Pseudomonas putida PP_2333, GntR family transcriptional regulator [Q88KF7]

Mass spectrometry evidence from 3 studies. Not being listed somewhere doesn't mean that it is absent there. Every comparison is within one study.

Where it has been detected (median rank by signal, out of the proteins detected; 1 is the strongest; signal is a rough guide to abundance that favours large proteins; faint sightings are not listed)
- cultured cells	no. 1900 of 3200 (2 studies, 1500 to 2300)

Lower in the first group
- CRISPRi PP_0368+PP_0751+PP_0812+PP_0815 vs control strain — Pseudomonas putida KT2440 CRISPRi strains engineered for isoprenol production — 2.5× (n=3)
- CRISPRi PP_0751+PP_4191 vs control strain — Pseudomonas putida KT2440 CRISPRi strains engineered for isoprenol production — quantified only in control (n=3)
- CRISPRi PP_0814+PP_0815+PP_1506 vs control strain — Pseudomonas putida KT2440 CRISPRi strains engineered for isoprenol production — quantified only in control (n=3)